== GUK1, Guanylate kinase, Bos taurus ==

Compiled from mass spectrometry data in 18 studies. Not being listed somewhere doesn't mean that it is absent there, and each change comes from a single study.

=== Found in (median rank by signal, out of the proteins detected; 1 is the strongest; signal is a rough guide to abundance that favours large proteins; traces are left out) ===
vitreous humor  rank 200 of 1200 (1 study)
submandibular gland  rank 920 of 3100 (1 study)
oocytes  rank 490 of 840 (1 study)
kidney  rank 1300 of 5200 (1 study)
4-6 cell embryo  rank 930 of 1600 (1 study)
embryo  rank 1000 of 1700 (1 study)
testis  rank 1600 of 4400 (1 study)
sperm  rank 1200 of 2000 (2 studies, 950 to 1400)
granulosa cells  rank 1900 of 4100 (1 study)
blastocyst  rank 1400 of 2200 (2 studies, 1300 to 1400)
rumen epithelium  rank 1800 of 3000 (1 study)
anterior pituitary  rank 2300 of 3800 (1 study)
arcuate nucleus  rank 2900 of 4300 (1 study)
myoblasts  rank 3400 of 4800 (1 study)

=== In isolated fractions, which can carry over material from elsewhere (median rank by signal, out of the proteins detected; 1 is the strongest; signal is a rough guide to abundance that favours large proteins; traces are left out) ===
rod outer segments, membranes  rank 430 of 2900 (1 study)

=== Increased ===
estrous cycle day 8-12 vs day 5-7 — corpus luteum of German Fleckvieh dairy cows — 3× (n=8)
heat inactivation after EV depletion vs no heat inactivation — small extracellular vesicles isolated by ultracentrifugation from foetal bovine serum — 3.8× (n=3)
heat inactivation after EV depletion vs heat inactivation before EV depletion — small extracellular vesicles isolated by ultracentrifugation from foetal bovine serum — 1.8× (n=3)